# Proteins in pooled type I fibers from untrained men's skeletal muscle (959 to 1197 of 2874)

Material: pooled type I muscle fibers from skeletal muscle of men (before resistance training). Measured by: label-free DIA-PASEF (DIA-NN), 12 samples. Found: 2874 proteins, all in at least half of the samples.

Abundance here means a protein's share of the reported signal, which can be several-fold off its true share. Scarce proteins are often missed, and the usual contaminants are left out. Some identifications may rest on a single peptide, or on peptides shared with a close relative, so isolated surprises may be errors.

{"symbol": "BCS1L", "protein": "Mitochondrial chaperone BCS1", "share (ppm)": 89}
{"symbol": "GSS", "protein": "Glutathione synthetase", "share (ppm)": 89}
{"symbol": "PHKB", "protein": "Phosphorylase b kinase regulatory subunit beta", "share (ppm)": 89}
{"symbol": "DBNL", "protein": "Drebrin-like protein", "share (ppm)": 89}
{"symbol": "HNRNPH1", "protein": "Heterogeneous nuclear ribonucleoprotein H", "share (ppm)": 89}
{"symbol": "VWF", "protein": "von Willebrand factor", "share (ppm)": 89}
{"symbol": "RAC1", "protein": "Ras-related C3 botulinum toxin substrate 1", "share (ppm)": 89}
{"symbol": "MAT2B", "protein": "Methionine adenosyltransferase 2 subunit beta", "share (ppm)": 88}
{"symbol": "ASS1", "protein": "Argininosuccinate synthase", "share (ppm)": 88}
{"symbol": "RBP4", "protein": "Retinol-binding protein 4", "share (ppm)": 88}
{"symbol": "GNB2", "protein": "Guanine nucleotide-binding protein G(I)/G(S)/G(T) subunit beta-2", "share (ppm)": 88}
{"symbol": "KPNA1", "protein": "Importin subunit alpha-5", "share (ppm)": 88}
{"symbol": "COMT", "protein": "Catechol O-methyltransferase", "share (ppm)": 88}
{"symbol": "HSD17B10", "protein": "3-hydroxyacyl-CoA dehydrogenase type-2", "share (ppm)": 88}
{"symbol": "PPP2R2A", "protein": "Serine/threonine-protein phosphatase 2A 55 kDa regulatory subunit B alpha isoform", "share (ppm)": 87}
{"symbol": "SPTAN1", "protein": "Spectrin alpha chain, non-erythrocytic 1", "share (ppm)": 87}
{"symbol": "LAMC1", "protein": "Laminin subunit gamma-1", "share (ppm)": 87}
{"symbol": "RTRAF", "protein": "RNA transcription, translation and transport factor protein", "share (ppm)": 87}
{"symbol": "NDUFB11", "protein": "NADH dehydrogenase [ubiquinone] 1 beta subcomplex subunit 11, mitochondrial", "share (ppm)": 87}
{"symbol": "DCTPP1", "protein": "dCTP pyrophosphatase 1", "share (ppm)": 87}
{"symbol": "PDAP1", "protein": "28 kDa heat- and acid-stable phosphoprotein", "share (ppm)": 87}
{"symbol": "TLN1", "protein": "Talin-1", "share (ppm)": 87}
{"symbol": "PLAA", "protein": "Phospholipase A-2-activating protein", "share (ppm)": 87}
{"symbol": "KIF5B", "protein": "Kinesin-1 heavy chain", "share (ppm)": 86}
{"symbol": "ANK3", "protein": "Ankyrin-3", "share (ppm)": 86}
{"symbol": "RAD23A", "protein": "UV excision repair protein RAD23 homolog A", "share (ppm)": 86}
{"symbol": "COASY", "protein": "Bifunctional coenzyme A synthase", "share (ppm)": 86}
{"symbol": "MAPK1", "protein": "Mitogen-activated protein kinase 1", "share (ppm)": 86}
{"symbol": "DNAJC21", "protein": "DnaJ homolog subfamily C member 21", "share (ppm)": 85}
{"symbol": "KARS1", "protein": "Lysine--tRNA ligase", "share (ppm)": 85}
{"symbol": "AQP1", "protein": "Aquaporin-1", "share (ppm)": 85}
{"symbol": "ENDOG", "protein": "Endonuclease G, mitochondrial", "share (ppm)": 85}
{"symbol": "CTNNB1", "protein": "Catenin beta-1", "share (ppm)": 85}
{"symbol": "UBE2N", "protein": "Ubiquitin-conjugating enzyme E2 N", "share (ppm)": 85}
{"symbol": "RPS15A", "protein": "Small ribosomal subunit protein uS8", "share (ppm)": 84}
{"symbol": "BCAT2", "protein": "Branched-chain-amino-acid aminotransferase, mitochondrial", "share (ppm)": 84}
{"symbol": "PPP1R1A", "protein": "Protein phosphatase 1 regulatory subunit 1A", "share (ppm)": 84}
{"symbol": "PSMD10", "protein": "26S proteasome non-ATPase regulatory subunit 10", "share (ppm)": 84}
{"symbol": "ERN1", "protein": "Serine/threonine-protein kinase/endoribonuclease IRE1", "share (ppm)": 84}
{"symbol": "VAMP3", "protein": "Vesicle-associated membrane protein 3", "share (ppm)": 84}
{"symbol": "HNRNPU", "protein": "Heterogeneous nuclear ribonucleoprotein U", "share (ppm)": 84}
{"symbol": "FKBP1A", "protein": "Peptidyl-prolyl cis-trans isomerase FKBP1A", "share (ppm)": 84}
{"symbol": "FAHD1", "protein": "Oxaloacetate tautomerase FAHD1, mitochondrial", "share (ppm)": 84}
{"symbol": "ESYT1", "protein": "Extended synaptotagmin-1", "share (ppm)": 84}
{"symbol": "PSMB3", "protein": "Proteasome subunit beta type-3", "share (ppm)": 84}
{"symbol": "RPS6KA5", "protein": "Ribosomal protein S6 kinase alpha-5", "share (ppm)": 83}
{"symbol": "GPS1", "protein": "COP9 signalosome complex subunit 1", "share (ppm)": 83}
{"symbol": "MCEE", "protein": "Methylmalonyl-CoA epimerase, mitochondrial", "share (ppm)": 83}
{"symbol": "SPTA1", "protein": "Spectrin alpha chain, erythrocytic 1", "share (ppm)": 83}
{"symbol": "MTCH2", "protein": "Mitochondrial carrier homolog 2", "share (ppm)": 83}
{"symbol": "SUGP2", "protein": "SURP and G-patch domain-containing protein 2", "share (ppm)": 83}
{"symbol": "NIT1", "protein": "Deaminated glutathione amidase", "share (ppm)": 83}
{"symbol": "MAPT", "protein": "Microtubule-associated protein tau", "share (ppm)": 83}
{"symbol": "GRPEL1", "protein": "GrpE protein homolog 1, mitochondrial", "share (ppm)": 83}
{"symbol": "SYNJ2BP", "protein": "Synaptojanin-2-binding protein", "share (ppm)": 82}
{"symbol": "NAGK", "protein": "N-acetyl-D-glucosamine kinase", "share (ppm)": 82}
{"symbol": "RPL24", "protein": "Large ribosomal subunit protein eL24", "share (ppm)": 82}
{"symbol": "GORASP2", "protein": "Golgi reassembly-stacking protein 2", "share (ppm)": 82}
{"symbol": "PGLS", "protein": "6-phosphogluconolactonase", "share (ppm)": 82}
{"symbol": "CPA3", "protein": "Mast cell carboxypeptidase A", "share (ppm)": 82}
{"symbol": "YARS1", "protein": "Tyrosine--tRNA ligase, cytoplasmic", "share (ppm)": 82}
{"symbol": "HINT3", "protein": "Adenosine 5'-monophosphoramidase HINT3", "share (ppm)": 82}
{"symbol": "EIF4A1", "protein": "Eukaryotic initiation factor 4A-I", "share (ppm)": 81}
{"symbol": "DCN", "protein": "Decorin", "share (ppm)": 81}
{"symbol": "SGCA", "protein": "Alpha-sarcoglycan", "share (ppm)": 81}
{"symbol": "HSPBP1", "protein": "Hsp70-binding protein 1", "share (ppm)": 81}
{"symbol": "ACOT13", "protein": "Acyl-coenzyme A thioesterase 13", "share (ppm)": 81}
{"symbol": "APPL1", "protein": "DCC-interacting protein 13-alpha", "share (ppm)": 81}
{"symbol": "ACOT9", "protein": "Acyl-coenzyme A thioesterase 9, mitochondrial", "share (ppm)": 81}
{"symbol": "S100A8", "protein": "Protein S100-A8", "share (ppm)": 81}
{"symbol": "PSMA2", "protein": "Proteasome subunit alpha type-2", "share (ppm)": 81}
{"symbol": "NSF", "protein": "Vesicle-fusing ATPase", "share (ppm)": 81}
{"symbol": "HSPA4", "protein": "Heat shock 70 kDa protein 4", "share (ppm)": 81}
{"symbol": "ATP6V1A", "protein": "V-type proton ATPase catalytic subunit A", "share (ppm)": 81}
{"symbol": "PRDX4", "protein": "Peroxiredoxin-4", "share (ppm)": 81}
{"symbol": "RPS3A", "protein": "Small ribosomal subunit protein eS1", "share (ppm)": 80}
{"symbol": "HNRNPH3", "protein": "Heterogeneous nuclear ribonucleoprotein H3", "share (ppm)": 80}
{"symbol": "CDNF", "protein": "Cerebral dopamine neurotrophic factor", "share (ppm)": 80}
{"symbol": "ALDH6A1", "protein": "Methylmalonate-semialdehyde/malonate-semialdehyde dehydrogenase [acylating], mitochondrial", "share (ppm)": 80}
{"symbol": "MMUT", "protein": "Methylmalonyl-CoA mutase, mitochondrial", "share (ppm)": 80}
{"symbol": "PDIA6", "protein": "Protein disulfide-isomerase A6", "share (ppm)": 80}
{"symbol": "MCU", "protein": "Calcium uniporter protein, mitochondrial", "share (ppm)": 80}
{"symbol": "REEP5", "protein": "Receptor expression-enhancing protein 5", "share (ppm)": 80}
{"symbol": "DNM2", "protein": "Dynamin-2", "share (ppm)": 80}
{"symbol": "BLVRA", "protein": "Biliverdin reductase A", "share (ppm)": 80}
{"symbol": "RARS1", "protein": "Arginine--tRNA ligase, cytoplasmic", "share (ppm)": 80}
{"symbol": "FHOD1", "protein": "FH1/FH2 domain-containing protein 1", "share (ppm)": 79}
{"symbol": "CCS", "protein": "Copper chaperone for superoxide dismutase", "share (ppm)": 79}
{"symbol": "CAPNS1", "protein": "Calpain small subunit 1", "share (ppm)": 79}
{"symbol": "KYAT1", "protein": "Kynurenine--oxoglutarate transaminase 1", "share (ppm)": 79}
{"symbol": "OGN", "protein": "Mimecan", "share (ppm)": 79}
{"symbol": "G3BP1", "protein": "Ras GTPase-activating protein-binding protein 1", "share (ppm)": 79}
{"symbol": "FXR1", "protein": "RNA-binding protein FXR1", "share (ppm)": 79}
{"symbol": "CSE1L", "protein": "Exportin-2", "share (ppm)": 79}
{"symbol": "SH3GLB1", "protein": "Endophilin-B1", "share (ppm)": 79}
{"symbol": "SCP2", "protein": "Sterol carrier protein 2", "share (ppm)": 79}
{"symbol": "LGALSL", "protein": "Galectin-related protein", "share (ppm)": 79}
{"symbol": "PTCD3", "protein": "Small ribosomal subunit protein mS39", "share (ppm)": 79}
{"symbol": "SPR", "protein": "Sepiapterin reductase", "share (ppm)": 78}
{"symbol": "VTN", "protein": "Vitronectin", "share (ppm)": 78}
{"symbol": "MAP2K1", "protein": "Dual specificity mitogen-activated protein kinase kinase 1", "share (ppm)": 78}
{"symbol": "SDHC", "protein": "Succinate dehydrogenase cytochrome b560 subunit, mitochondrial", "share (ppm)": 78}
{"symbol": "MYH1", "protein": "Myosin-1", "share (ppm)": 78}
{"symbol": "ARPC4", "protein": "Actin-related protein 2/3 complex subunit 4", "share (ppm)": 78}
{"symbol": "TNS1", "protein": "Tensin-1", "share (ppm)": 78}
{"symbol": "CMYA5", "protein": "Cardiomyopathy-associated protein 5", "share (ppm)": 78}
{"symbol": "CPPED1", "protein": "Serine/threonine-protein phosphatase CPPED1", "share (ppm)": 78}
{"symbol": "RPL27", "protein": "Large ribosomal subunit protein eL27", "share (ppm)": 78}
{"symbol": "APCS", "protein": "Serum amyloid P-component", "share (ppm)": 78}
{"symbol": "TMED10", "protein": "Transmembrane emp24 domain-containing protein 10", "share (ppm)": 78}
{"symbol": "VPS25", "protein": "Vacuolar protein-sorting-associated protein 25", "share (ppm)": 78}
{"symbol": "TINAGL1", "protein": "Tubulointerstitial nephritis antigen-like", "share (ppm)": 78}
{"symbol": "SKP1", "protein": "S-phase kinase-associated protein 1", "share (ppm)": 78}
{"symbol": "ETHE1", "protein": "Persulfide dioxygenase ETHE1, mitochondrial", "share (ppm)": 77}
{"symbol": "ARMT1", "protein": "Damage-control phosphatase ARMT1", "share (ppm)": 77}
{"symbol": "SPCS2", "protein": "Signal peptidase complex subunit 2", "share (ppm)": 77}
{"symbol": "PRPS1", "protein": "Ribose-phosphate pyrophosphokinase 1", "share (ppm)": 77}
{"symbol": "CAST", "protein": "Calpastatin", "share (ppm)": 77}
{"symbol": "ARL3", "protein": "ADP-ribosylation factor-like protein 3", "share (ppm)": 77}
{"symbol": "PSMC6", "protein": "26S proteasome regulatory subunit 10B", "share (ppm)": 77}
{"symbol": "CUL5", "protein": "Cullin-5", "share (ppm)": 77}
{"symbol": "NIT2", "protein": "Omega-amidase NIT2", "share (ppm)": 76}
{"symbol": "MDP1", "protein": "Magnesium-dependent phosphatase 1", "share (ppm)": 76}
{"symbol": "PDCD5", "protein": "Programmed cell death protein 5", "share (ppm)": 76}
{"symbol": "UBAC1", "protein": "Ubiquitin-associated domain-containing protein 1", "share (ppm)": 76}
{"symbol": "DDX3X", "protein": "ATP-dependent RNA helicase DDX3X", "share (ppm)": 76}
{"symbol": "DARS2", "protein": "Aspartate--tRNA ligase, mitochondrial", "share (ppm)": 76}
{"symbol": "CNDP2", "protein": "Cytosolic non-specific dipeptidase", "share (ppm)": 76}
{"symbol": "KCTD12", "protein": "BTB/POZ domain-containing protein KCTD12", "share (ppm)": 76}
{"symbol": "COPS6", "protein": "COP9 signalosome complex subunit 6", "share (ppm)": 75}
{"symbol": "MAPK12", "protein": "Mitogen-activated protein kinase 12", "share (ppm)": 75}
{"symbol": "NDUFB5", "protein": "NADH dehydrogenase [ubiquinone] 1 beta subcomplex subunit 5, mitochondrial", "share (ppm)": 75}
{"symbol": "PPP1R2", "protein": "Protein phosphatase inhibitor 2", "share (ppm)": 74}
{"symbol": "RMDN1", "protein": "Regulator of microtubule dynamics protein 1", "share (ppm)": 74}
{"symbol": "PSMD7", "protein": "26S proteasome non-ATPase regulatory subunit 7", "share (ppm)": 74}
{"symbol": "NAXD", "protein": "ATP-dependent (S)-NAD(P)H-hydrate dehydratase", "share (ppm)": 74}
{"symbol": "MLIP", "protein": "Muscular LMNA-interacting protein", "share (ppm)": 74}
{"symbol": "HLA-DRA", "protein": "HLA class II histocompatibility antigen, DR alpha chain", "share (ppm)": 74}
{"symbol": "EIF3M", "protein": "Eukaryotic translation initiation factor 3 subunit M", "share (ppm)": 74}
{"symbol": "PSMD5", "protein": "26S proteasome non-ATPase regulatory subunit 5", "share (ppm)": 74}
{"symbol": "ACSS1", "protein": "Acetyl-coenzyme A synthetase 2-like, mitochondrial", "share (ppm)": 74}
{"symbol": "SMYD2", "protein": "N-lysine methyltransferase SMYD2", "share (ppm)": 74}
{"symbol": "G3BP2", "protein": "Ras GTPase-activating protein-binding protein 2", "share (ppm)": 74}
{"symbol": "OPLAH", "protein": "5-oxoprolinase", "share (ppm)": 74}
{"symbol": "ITIH5", "protein": "Inter-alpha-trypsin inhibitor heavy chain H5", "share (ppm)": 74}
{"symbol": "S100A4", "protein": "Protein S100-A4", "share (ppm)": 74}
{"symbol": "UGGT1", "protein": "UDP-glucose:glycoprotein glucosyltransferase 1", "share (ppm)": 73}
{"symbol": "HHATL", "protein": "Protein-cysteine N-palmitoyltransferase HHAT-like protein", "share (ppm)": 73}
{"symbol": "POLG", "protein": "DNA polymerase subunit gamma-1", "share (ppm)": 73}
{"symbol": "PLGRKT", "protein": "Plasminogen receptor (KT)", "share (ppm)": 72}
{"symbol": "MTARC2", "protein": "Mitochondrial amidoxime reducing component 2", "share (ppm)": 72}
{"symbol": "PRELP", "protein": "Prolargin", "share (ppm)": 72}
{"symbol": "GFM1", "protein": "Elongation factor G, mitochondrial", "share (ppm)": 72}
{"symbol": "PGM3", "protein": "Phosphoacetylglucosamine mutase", "share (ppm)": 72}
{"symbol": "DHX9", "protein": "ATP-dependent RNA helicase A", "share (ppm)": 72}
{"symbol": "ENSA", "protein": "Alpha-endosulfine", "share (ppm)": 72}
{"symbol": "DCXR", "protein": "L-xylulose reductase", "share (ppm)": 72}
{"symbol": "ANXA1", "protein": "Annexin A1", "share (ppm)": 72}
{"symbol": "IVD", "protein": "Isovaleryl-CoA dehydrogenase, mitochondrial", "share (ppm)": 71}
{"symbol": "RAPH1", "protein": "Ras-associated and pleckstrin homology domains-containing protein 1", "share (ppm)": 71}
{"symbol": "COL4A1", "protein": "Collagen alpha-1(IV) chain", "share (ppm)": 71}
{"symbol": "ANK1", "protein": "Ankyrin-1", "share (ppm)": 71}
{"symbol": "NDUFAF7", "protein": "Protein arginine methyltransferase NDUFAF7, mitochondrial", "share (ppm)": 71}
{"symbol": "MYL9", "protein": "Myosin regulatory light polypeptide 9", "share (ppm)": 71}
{"symbol": "APRT", "protein": "Adenine phosphoribosyltransferase", "share (ppm)": 71}
{"symbol": "SUOX", "protein": "Sulfite oxidase, mitochondrial", "share (ppm)": 71}
{"symbol": "ALAD", "protein": "Delta-aminolevulinic acid dehydratase", "share (ppm)": 71}
{"symbol": "EPDR1", "protein": "Mammalian ependymin-related protein 1", "share (ppm)": 71}
{"symbol": "FTL", "protein": "Ferritin light chain", "share (ppm)": 71}
{"symbol": "TMOD1", "protein": "Tropomodulin-1", "share (ppm)": 71}
{"symbol": "MRPL12", "protein": "Large ribosomal subunit protein bL12m", "share (ppm)": 71}
{"symbol": "EVI5L", "protein": "EVI5-like protein", "share (ppm)": 70}
{"symbol": "EIF3A", "protein": "Eukaryotic translation initiation factor 3 subunit A", "share (ppm)": 70}
{"symbol": "ACTN4", "protein": "Alpha-actinin-4", "share (ppm)": 70}
{"symbol": "RPS10", "protein": "Small ribosomal subunit protein eS10", "share (ppm)": 70}
{"symbol": "NDUFA3", "protein": "NADH dehydrogenase [ubiquinone] 1 alpha subcomplex subunit 3", "share (ppm)": 70}
{"symbol": "PPME1", "protein": "Protein phosphatase methylesterase 1", "share (ppm)": 70}
{"symbol": "BGN", "protein": "Biglycan", "share (ppm)": 70}
{"symbol": "PPM1A", "protein": "Protein phosphatase 1A", "share (ppm)": 70}
{"symbol": "PDPR", "protein": "Pyruvate dehydrogenase phosphatase regulatory subunit, mitochondrial", "share (ppm)": 69}
{"symbol": "MBNL1", "protein": "Muscleblind-like protein 1", "share (ppm)": 69}
{"symbol": "PRPF6", "protein": "Pre-mRNA-processing factor 6", "share (ppm)": 69}
{"symbol": "CSRP1", "protein": "Cysteine and glycine-rich protein 1", "share (ppm)": 69}
{"symbol": "RAB14", "protein": "Ras-related protein Rab-14", "share (ppm)": 69}
{"symbol": "IQGAP1", "protein": "Ras GTPase-activating-like protein IQGAP1", "share (ppm)": 69}
{"symbol": "PCBP2", "protein": "Poly(rC)-binding protein 2", "share (ppm)": 69}
{"symbol": "NT5C", "protein": "5'(3')-deoxyribonucleotidase, cytosolic type", "share (ppm)": 69}
{"symbol": "DPP3", "protein": "Dipeptidyl peptidase 3", "share (ppm)": 69}
{"symbol": "CSDE1", "protein": "Cold shock domain-containing protein E1", "share (ppm)": 69}
{"symbol": "SRI", "protein": "Sorcin", "share (ppm)": 69}
{"symbol": "RPS20", "protein": "Small ribosomal subunit protein uS10", "share (ppm)": 69}
{"symbol": "TDRD7", "protein": "Tudor domain-containing protein 7", "share (ppm)": 69}
{"symbol": "MYBPC2", "protein": "Myosin-binding protein C, fast-type", "share (ppm)": 68}
{"symbol": "TMLHE", "protein": "Trimethyllysine dioxygenase, mitochondrial", "share (ppm)": 68}
{"symbol": "SURF1", "protein": "Surfeit locus protein 1", "share (ppm)": 68}
{"symbol": "RPS16", "protein": "Small ribosomal subunit protein uS9", "share (ppm)": 68}
{"symbol": "CRKL", "protein": "Crk-like protein", "share (ppm)": 68}
{"symbol": "HLA-DRB1", "protein": "HLA class II histocompatibility antigen, DRB1 beta chain", "share (ppm)": 68}
{"symbol": "TIMM13", "protein": "Mitochondrial import inner membrane translocase subunit Tim13", "share (ppm)": 68}
{"symbol": "MAOA", "protein": "Amine oxidase [flavin-containing] A", "share (ppm)": 68}
{"symbol": "PLPBP", "protein": "Pyridoxal phosphate homeostasis protein", "share (ppm)": 68}
{"symbol": "RBM38", "protein": "RNA-binding protein 38", "share (ppm)": 68}
{"symbol": "RNPEP", "protein": "Aminopeptidase B", "share (ppm)": 68}
{"symbol": "FKBP2", "protein": "Peptidyl-prolyl cis-trans isomerase FKBP2", "share (ppm)": 68}
{"symbol": "IGKV3-20", "protein": "Immunoglobulin kappa variable 3-20", "share (ppm)": 68}
{"symbol": "ATAD1", "protein": "Outer mitochondrial transmembrane helix translocase", "share (ppm)": 67}
{"symbol": "UBE2M", "protein": "NEDD8-conjugating enzyme Ubc12", "share (ppm)": 67}
{"symbol": "IAH1", "protein": "Isoamyl acetate-hydrolyzing esterase 1 homolog", "share (ppm)": 67}
{"symbol": "CLU", "protein": "Clusterin", "share (ppm)": 67}
{"symbol": "CALD1", "protein": "Caldesmon", "share (ppm)": 67}
{"symbol": "PSMC2", "protein": "26S proteasome regulatory subunit 7", "share (ppm)": 67}
{"symbol": "FSD2", "protein": "Fibronectin type III and SPRY domain-containing protein 2", "share (ppm)": 67}
{"symbol": "CFH", "protein": "Complement factor H", "share (ppm)": 67}
{"symbol": "TMEM109", "protein": "Voltage-gated monoatomic cation channel TMEM109", "share (ppm)": 67}
{"symbol": "DDX23", "protein": "Probable ATP-dependent RNA helicase DDX23", "share (ppm)": 67}
{"symbol": "S100A13", "protein": "Protein S100-A13", "share (ppm)": 66}
{"symbol": "SCFD1", "protein": "Sec1 family domain-containing protein 1", "share (ppm)": 66}
{"symbol": "TUBA3C", "protein": "Tubulin alpha-3C chain", "share (ppm)": 66}
{"symbol": "MRPS23", "protein": "Small ribosomal subunit protein mS23", "share (ppm)": 66}
{"symbol": "TXNRD1", "protein": "Thioredoxin reductase 1, cytoplasmic", "share (ppm)": 66}
{"symbol": "HLA-B", "protein": "HLA class I histocompatibility antigen, B alpha chain", "share (ppm)": 66}
{"symbol": "ELOB", "protein": "Elongin-B", "share (ppm)": 66}
{"symbol": "GLUD1", "protein": "Glutamate dehydrogenase 1, mitochondrial", "share (ppm)": 66}
{"symbol": "HRG", "protein": "Histidine-rich glycoprotein", "share (ppm)": 66}
{"symbol": "MRPL38", "protein": "Large ribosomal subunit protein mL38", "share (ppm)": 66}
{"symbol": "RAB5B", "protein": "Ras-related protein Rab-5B", "share (ppm)": 66}
{"symbol": "AKR1A1", "protein": "Aldo-keto reductase family 1 member A1", "share (ppm)": 66}
{"symbol": "ERP29", "protein": "Endoplasmic reticulum resident protein 29", "share (ppm)": 66}
{"symbol": "RAP1A", "protein": "Ras-related protein Rap-1A", "share (ppm)": 65}
{"symbol": "HNRNPD", "protein": "Heterogeneous nuclear ribonucleoprotein D0", "share (ppm)": 65}
{"symbol": "RPL10A", "protein": "Large ribosomal subunit protein uL1", "share (ppm)": 65}
{"symbol": "APOOL", "protein": "MICOS complex subunit MIC27", "share (ppm)": 65}
{"symbol": "XPO4", "protein": "Exportin-4", "share (ppm)": 65}
{"symbol": "PSMD9", "protein": "26S proteasome non-ATPase regulatory subunit 9", "share (ppm)": 65}
{"symbol": "SCRN2", "protein": "Secernin-2", "share (ppm)": 65}
{"symbol": "LDHD", "protein": "Probable D-lactate dehydrogenase, mitochondrial", "share (ppm)": 65}
{"symbol": "SNTB1", "protein": "Beta-1-syntrophin", "share (ppm)": 65}
{"symbol": "LAMP2", "protein": "Lysosome-associated membrane glycoprotein 2", "share (ppm)": 65}
{"symbol": "RPL5", "protein": "Large ribosomal subunit protein uL18", "share (ppm)": 65}